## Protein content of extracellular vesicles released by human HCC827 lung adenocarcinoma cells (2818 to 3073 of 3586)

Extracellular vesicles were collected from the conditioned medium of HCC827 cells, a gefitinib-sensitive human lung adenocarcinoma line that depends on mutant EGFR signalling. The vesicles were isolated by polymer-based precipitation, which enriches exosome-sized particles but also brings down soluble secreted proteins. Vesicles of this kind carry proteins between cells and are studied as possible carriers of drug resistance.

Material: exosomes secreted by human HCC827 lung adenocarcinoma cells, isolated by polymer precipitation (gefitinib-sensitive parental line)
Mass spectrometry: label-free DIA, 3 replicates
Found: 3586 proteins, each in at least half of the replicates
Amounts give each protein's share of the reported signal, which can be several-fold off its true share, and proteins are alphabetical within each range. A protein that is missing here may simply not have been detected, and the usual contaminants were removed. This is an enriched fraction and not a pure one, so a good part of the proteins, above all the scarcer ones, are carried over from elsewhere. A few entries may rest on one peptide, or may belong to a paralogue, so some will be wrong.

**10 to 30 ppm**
{"Gene": "AASDHPPT", "Known location": "cytoplasm and cytosol"}
{"Gene": "ABCF2", "Known location": ""}
{"Gene": "ABI1", "Known location": "cytoplasm and nucleus"}
{"Gene": "ABTB2", "Known location": ""}
{"Gene": "AGAP3", "Known location": "cytoplasm"}
{"Gene": "AKT2", "Known location": "cytoplasm and nucleus"}
{"Gene": "AMIGO2", "Known location": "cell membrane and nucleus"}
{"Gene": "AP2S1", "Known location": "cell membrane and membrane"}
{"Gene": "APOBEC3B", "Known location": "nucleus"}
{"Gene": "ARID1B", "Known location": "nucleus"}
{"Gene": "ASMTL", "Known location": ""}
{"Gene": "ATG4A", "Known location": "cytoplasm"}
{"Gene": "BAG3", "Known location": "nucleus and cytoplasm"}
{"Gene": "BANF1", "Known location": "nucleus and chromosome"}
{"Gene": "BLOC1S2", "Known location": "cytoplasm and cytoskeleton"}
{"Gene": "BRMS1L", "Known location": "nucleus"}
{"Gene": "CAMK2G", "Known location": "sarcoplasmic reticulum membrane"}
{"Gene": "CD151", "Known location": "cell membrane"}
{"Gene": "CDA", "Known location": ""}
{"Gene": "CHI3L2", "Known location": "secreted"}
{"Gene": "CIAPIN1", "Known location": "cytoplasm and nucleus"}
{"Gene": "CLTB", "Known location": "cytoplasmic vesicle membrane and membrane"}
{"Gene": "CPPED1", "Known location": "cytoplasm"}
{"Gene": "CXCL1", "Known location": "secreted"}
{"Gene": "DPH5", "Known location": ""}
{"Gene": "DYNLT1", "Known location": "Golgi and cytoplasm"}
{"Gene": "EHD2", "Known location": "cell membrane and membrane"}
{"Gene": "EIF4A2", "Known location": ""}
{"Gene": "EIF4B", "Known location": ""}
{"Gene": "EPS8L1", "Known location": "cytoplasm"}
{"Gene": "FARP2", "Known location": ""}
{"Gene": "FLOT1", "Known location": "cell membrane and endosome"}
{"Gene": "GIPC2", "Known location": "cytoplasm"}
{"Gene": "GSTO1", "Known location": "cytoplasm and cytosol"}
{"Gene": "HBS1L", "Known location": "cytoplasm"}
{"Gene": "ICAM5", "Known location": "membrane"}
{"Gene": "IDH2", "Known location": "mitochondrion"}
{"Gene": "JMJD7", "Known location": "nucleus and cytoplasm"}
{"Gene": "KIRREL1", "Known location": "cell membrane"}
{"Gene": "KLC4", "Known location": "cytoplasm and cytoskeleton"}
{"Gene": "KYAT3", "Known location": ""}
{"Gene": "LAMA2", "Known location": "secreted and extracellular space"}
{"Gene": "METRN", "Known location": "secreted"}
{"Gene": "MMUT", "Known location": "mitochondrion and cytoplasm"}
{"Gene": "MOSPD2", "Known location": "endoplasmic reticulum"}
{"Gene": "MYO5B", "Known location": "cytoplasm"}
{"Gene": "NBEAL2", "Known location": "endoplasmic reticulum"}
{"Gene": "NGLY1", "Known location": "cytoplasm"}
{"Gene": "NHLRC2", "Known location": "cytoplasm and cytosol"}
{"Gene": "NPC2", "Known location": "secreted and endoplasmic reticulum"}
{"Gene": "NUBP2", "Known location": "nucleus and cytoplasm"}
{"Gene": "PANK4", "Known location": "cytoplasm"}
{"Gene": "PCSK6", "Known location": "secreted and endoplasmic reticulum"}
{"Gene": "PDCD5", "Known location": ""}
{"Gene": "PEA15", "Known location": "cytoplasm"}
{"Gene": "PFDN1", "Known location": ""}
{"Gene": "PGLYRP2", "Known location": "secreted and membrane"}
{"Gene": "POLR2L", "Known location": "nucleus and nucleolus"}
{"Gene": "POLR3C", "Known location": "nucleus"}
{"Gene": "PPP2R3B", "Known location": "nucleus"}
{"Gene": "PPP6R1", "Known location": "cytoplasm"}
{"Gene": "PTK2B", "Known location": "cytoplasm and perinuclear region"}
{"Gene": "PTPN12", "Known location": "cytoplasm and cell junction"}
{"Gene": "PUS7", "Known location": "nucleus"}
{"Gene": "RAB21", "Known location": "endoplasmic reticulum and Golgi"}
{"Gene": "RAB27B", "Known location": "membrane and late endosome"}
{"Gene": "RAB5B", "Known location": "cell membrane and early endosome membrane"}
{"Gene": "RRM2", "Known location": "cytoplasm and nucleus"}
{"Gene": "RSF1", "Known location": "nucleus"}
{"Gene": "SCAMP3", "Known location": "membrane"}
{"Gene": "SGSH", "Known location": "lysosome"}
{"Gene": "SH3BP1", "Known location": "cell projection and cell junction"}
{"Gene": "SLC38A1", "Known location": "cell membrane"}
{"Gene": "SLC5A3", "Known location": "apical cell membrane and basolateral cell membrane"}
{"Gene": "SNRPA", "Known location": "nucleus"}
{"Gene": "SNRPA1", "Known location": "nucleus"}
{"Gene": "SNRPB/SNRPN", "Known location": "cytoplasm and cytosol"}
{"Gene": "SNRPD1", "Known location": "cytoplasm and cytosol"}
{"Gene": "SNX3", "Known location": "early endosome and cytoplasmic vesicle"}
{"Gene": "SPECC1L", "Known location": "cytoplasm and cytoskeleton"}
{"Gene": "STX7", "Known location": "early endosome membrane"}
{"Gene": "SURF4", "Known location": "endoplasmic reticulum and Golgi"}
{"Gene": "TAF5L", "Known location": "nucleus"}
{"Gene": "TMEM132A", "Known location": "Golgi and endoplasmic reticulum"}
{"Gene": "TOP2B", "Known location": "nucleus and nucleolus"}
{"Gene": "TOR3A", "Known location": "cytoplasm and endoplasmic reticulum"}
{"Gene": "TRA2A", "Known location": "nucleus"}
{"Gene": "TRMT5", "Known location": "mitochondrion and nucleus"}
{"Gene": "TSR1", "Known location": "nucleus and nucleolus"}
{"Gene": "TUBB8", "Known location": "cytoplasm and cytoskeleton"}
{"Gene": "TUBGCP3", "Known location": "cytoplasm and cytoskeleton"}
{"Gene": "TXNL1", "Known location": "cytoplasm and nucleus"}
{"Gene": "VNN1", "Known location": "cell membrane"}
{"Gene": "VPS41", "Known location": "endosome membrane and late endosome membrane"}
{"Gene": "WDR70", "Known location": ""}

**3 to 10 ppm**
{"Gene name": "ABI2", "Known location": "cytoplasm and nucleus"}
{"Gene name": "ACTA2", "Known location": "cytoplasm and cytoskeleton"}
{"Gene name": "ALDOC", "Known location": ""}
{"Gene name": "ANKRD17", "Known location": "cytoplasm and nucleus"}
{"Gene name": "ANLN", "Known location": "nucleus and cytoplasm"}
{"Gene name": "ANO6", "Known location": "cell membrane"}
{"Gene name": "ARFIP1", "Known location": "Golgi"}
{"Gene name": "ASAP1", "Known location": "cytoplasm and membrane"}
{"Gene name": "ATL2", "Known location": "endoplasmic reticulum"}
{"Gene name": "BAZ1A", "Known location": "nucleus"}
{"Gene name": "BCLAF1", "Known location": "cytoplasm and nucleus"}
{"Gene name": "BHMT2", "Known location": ""}
{"Gene name": "BICD2", "Known location": "Golgi and cytoplasm"}
{"Gene name": "BLVRA", "Known location": "cytoplasm and cytosol"}
{"Gene name": "BMP3", "Known location": "secreted"}
{"Gene name": "BTD", "Known location": "secreted and extracellular space"}
{"Gene name": "BYSL", "Known location": "cytoplasm and nucleus"}
{"Gene name": "C2", "Known location": "secreted and cell surface"}
{"Gene name": "C3orf38", "Known location": ""}
{"Gene name": "CARHSP1", "Known location": "cytoplasm and p-body"}
{"Gene name": "CASP4", "Known location": "cytoplasm and cytosol"}
{"Gene name": "CIP2A", "Known location": "cytoplasm and chromosome"}
{"Gene name": "COASY", "Known location": "cytoplasm and mitochondrion"}
{"Gene name": "COG4", "Known location": "cytoplasm and cytosol"}
{"Gene name": "COPS9", "Known location": "nucleus and cytoplasm"}
{"Gene name": "CORO7", "Known location": "Golgi and cytoplasmic vesicle"}
{"Gene name": "CRNKL1", "Known location": "nucleus"}
{"Gene name": "CWF19L1", "Known location": ""}
{"Gene name": "DENND4C", "Known location": "cytoplasmic vesicle membrane and cell membrane"}
{"Gene name": "DFFA", "Known location": "cytoplasm"}
{"Gene name": "DNASE1L1", "Known location": "endoplasmic reticulum"}
{"Gene name": "DRG2", "Known location": "nucleus and cytoplasm"}
{"Gene name": "DUSP12", "Known location": "nucleus and cytoplasm"}
{"Gene name": "DUSP3", "Known location": "nucleus and cytoplasm"}
{"Gene name": "EFHD2", "Known location": "membrane raft"}
{"Gene name": "EIF1AY/EIF1AX", "Known location": "cytoplasm"}
{"Gene name": "ELP2", "Known location": "cytoplasm and nucleus"}
{"Gene name": "EMC10", "Known location": "endoplasmic reticulum and secreted"}
{"Gene name": "ENDOD1", "Known location": "secreted"}
{"Gene name": "EPB41L4B", "Known location": "cytoplasm and cell junction"}
{"Gene name": "EPHX1", "Known location": "microsome membrane and endoplasmic reticulum"}
{"Gene name": "EPM2AIP1", "Known location": "endoplasmic reticulum"}
{"Gene name": "ERC1", "Known location": "cytoplasm and cytoskeleton"}
{"Gene name": "EXOSC8", "Known location": "cytoplasm and nucleus"}
{"Gene name": "FABP5", "Known location": "cytoplasm and nucleus"}
{"Gene name": "FAHD1", "Known location": "mitochondrion and cytoplasm"}
{"Gene name": "GABPA", "Known location": "nucleus"}
{"Gene name": "GALNS", "Known location": "lysosome"}
{"Gene name": "GALNT6", "Known location": "Golgi"}
{"Gene name": "GAR1", "Known location": "nucleus and nucleolus"}
{"Gene name": "GINS1", "Known location": "nucleus and chromosome"}
{"Gene name": "GNPDA2", "Known location": "cytoplasm"}
{"Gene name": "GOLGA7", "Known location": "Golgi"}
{"Gene name": "GPN3", "Known location": ""}
{"Gene name": "GRB7", "Known location": "cytoplasm and cell junction"}
{"Gene name": "GSDMA", "Known location": "cytoplasm and perinuclear region"}
{"Gene name": "HINT2", "Known location": "mitochondrion"}
{"Gene name": "HOOK3", "Known location": "cytoplasm and cytoskeleton"}
{"Gene name": "IFI44", "Known location": "cytoplasm"}
{"Gene name": "IFIT2", "Known location": "cytoplasm and endoplasmic reticulum"}
{"Gene name": "INTS3", "Known location": "nucleus and cytoplasm"}
{"Gene name": "INTS7", "Known location": "nucleus and chromosome"}
{"Gene name": "ISOC2", "Known location": "cytoplasm and nucleus"}
{"Gene name": "ITPA", "Known location": "cytoplasm"}
{"Gene name": "JMJD6", "Known location": "nucleus and nucleoplasm"}
{"Gene name": "LANCL1", "Known location": "cytoplasm and cell membrane"}
{"Gene name": "LARGE2", "Known location": "Golgi"}
{"Gene name": "LGALSL", "Known location": ""}
{"Gene name": "LIMA1", "Known location": "cytoplasm and cell junction"}
{"Gene name": "LMO7", "Known location": ""}
{"Gene name": "LPCAT1", "Known location": "endoplasmic reticulum and Golgi"}
{"Gene name": "LSG1", "Known location": "cytoplasm and endoplasmic reticulum"}
{"Gene name": "LSM2", "Known location": "nucleus"}
{"Gene name": "LSM3", "Known location": "nucleus"}
{"Gene name": "LUC7L", "Known location": ""}
{"Gene name": "MAPK9", "Known location": "cytoplasm and nucleus"}
{"Gene name": "MAPRE1", "Known location": "cytoplasm and cytoskeleton"}
{"Gene name": "MBNL1", "Known location": "nucleus and cytoplasm"}
{"Gene name": "MCCC1", "Known location": "mitochondrion"}
{"Gene name": "MDK", "Known location": "secreted"}
{"Gene name": "MED24", "Known location": "nucleus"}
{"Gene name": "METTL3", "Known location": "nucleus and cytoplasm"}
{"Gene name": "MON1B", "Known location": ""}
{"Gene name": "MRGBP", "Known location": "nucleus"}
{"Gene name": "NBEAL1", "Known location": ""}
{"Gene name": "NDUFA11", "Known location": "mitochondrion"}
{"Gene name": "NECTIN2", "Known location": "cell membrane"}
{"Gene name": "NEDD8", "Known location": "nucleus"}
{"Gene name": "NELFE", "Known location": "nucleus and chromosome"}
{"Gene name": "NF2", "Known location": "cell projection and filopodium membrane"}
{"Gene name": "NOL3", "Known location": "nucleus and nucleolus"}
{"Gene name": "NPM3", "Known location": "nucleus and nucleolus"}
{"Gene name": "NPTX2", "Known location": "secreted"}
{"Gene name": "NUP205", "Known location": "nucleus and nuclear pore complex"}
{"Gene name": "NUP88", "Known location": "nucleus and nuclear pore complex"}
{"Gene name": "OGDH", "Known location": "mitochondrion and nucleus"}
{"Gene name": "PABPC4", "Known location": "cytoplasm"}
{"Gene name": "PAIP2", "Known location": "cytoplasm"}
{"Gene name": "PAK1", "Known location": "cytoplasm and cell junction"}
{"Gene name": "PCDHGA10", "Known location": "cell membrane"}
{"Gene name": "PHKA2", "Known location": "cell membrane"}
{"Gene name": "PHLDA2", "Known location": "cytoplasm and membrane"}
{"Gene name": "PIK3CB", "Known location": "cytoplasm and nucleus"}
{"Gene name": "PITHD1", "Known location": "cytoplasm"}
{"Gene name": "POP1", "Known location": "nucleus and nucleolus"}
{"Gene name": "POTEJ", "Known location": ""}
{"Gene name": "PPP1R14B", "Known location": "cytoplasm"}
{"Gene name": "PRG4", "Known location": "secreted"}
{"Gene name": "PRKAB1", "Known location": ""}
{"Gene name": "PROCR", "Known location": "membrane"}
{"Gene name": "PRUNE1", "Known location": "cytoplasm and nucleus"}
{"Gene name": "PTGR2", "Known location": "cytoplasm"}
{"Gene name": "PUS3", "Known location": "nucleus"}
{"Gene name": "RAB18", "Known location": "endoplasmic reticulum and Golgi"}
{"Gene name": "RAB23", "Known location": "cell membrane and cytoplasm"}
{"Gene name": "RAB5A", "Known location": "cell membrane and early endosome membrane"}
{"Gene name": "RAB6D/RAB6C", "Known location": ""}
{"Gene name": "RALA", "Known location": "cell membrane and cleavage furrow"}
{"Gene name": "RASA1", "Known location": "cytoplasm"}
{"Gene name": "RBM25", "Known location": "nucleus and cytoplasm"}
{"Gene name": "RBM8A", "Known location": "nucleus and cytoplasm"}
{"Gene name": "REPS1", "Known location": "membrane and clathrin-coated pit"}
{"Gene name": "RHOB", "Known location": "late endosome membrane and cell membrane"}
{"Gene name": "RNF25", "Known location": "cytoplasm"}
{"Gene name": "RPAP3", "Known location": ""}
{"Gene name": "RPL9", "Known location": "cytoplasm"}
{"Gene name": "RRAGB", "Known location": "cytoplasm and lysosome"}
{"Gene name": "RRAS", "Known location": "cell membrane"}
{"Gene name": "S100A9", "Known location": "secreted and cytoplasm"}
{"Gene name": "SAP18", "Known location": "nucleus and cytoplasm"}
{"Gene name": "SCRIB", "Known location": "cell membrane and cell junction"}
{"Gene name": "SERPINA5", "Known location": "secreted and extracellular space"}
{"Gene name": "SH3BGRL", "Known location": "cytoplasm and cytosol"}
{"Gene name": "SLC12A2", "Known location": "basolateral cell membrane"}
{"Gene name": "SLC39A4", "Known location": "cell membrane and recycling endosome membrane"}
{"Gene name": "SNRNP70", "Known location": "nucleus and nucleoplasm"}
{"Gene name": "SPATS2L", "Known location": "cytoplasm and nucleus"}
{"Gene name": "SRSF5", "Known location": "nucleus"}
{"Gene name": "SRSF9", "Known location": "nucleus"}
{"Gene name": "SSU72", "Known location": "nucleus and cytoplasm"}
{"Gene name": "SULT1A1/SULT1A2", "Known location": "cytoplasm"}
{"Gene name": "SYNRG", "Known location": "cytoplasm and Golgi"}
{"Gene name": "TBC1D15", "Known location": "cytoplasm"}
{"Gene name": "TBC1D2", "Known location": "cytoplasm and cytoplasmic vesicle"}
{"Gene name": "TBCC", "Known location": "cytoplasm"}
{"Gene name": "TCF25", "Known location": "nucleus and cytoplasm"}
{"Gene name": "TIAM1", "Known location": "cell junction and cell membrane"}
{"Gene name": "TLK1", "Known location": "nucleus"}
{"Gene name": "TMOD3", "Known location": "cytoplasm and cytoskeleton"}
{"Gene name": "TNFRSF12A", "Known location": "membrane"}
{"Gene name": "TOMM22", "Known location": "mitochondrion"}
{"Gene name": "TOP3A", "Known location": "mitochondrion"}
{"Gene name": "TTC4", "Known location": "nucleus and nucleoplasm"}
{"Gene name": "UBE2I", "Known location": "nucleus and cytoplasm"}
{"Gene name": "UBE2V1/UBE2V2", "Known location": "nucleus"}
{"Gene name": "UBR3", "Known location": "membrane"}
{"Gene name": "USP48", "Known location": "cytoplasm and nucleus"}
{"Gene name": "VAMP7", "Known location": "cytoplasmic vesicle and secretory vesicle membrane"}
{"Gene name": "VPS39", "Known location": "cytoplasm and lysosome"}
{"Gene name": "WDR18", "Known location": "nucleus and nucleolus"}
{"Gene name": "WNK1", "Known location": "cytoplasm and nucleus"}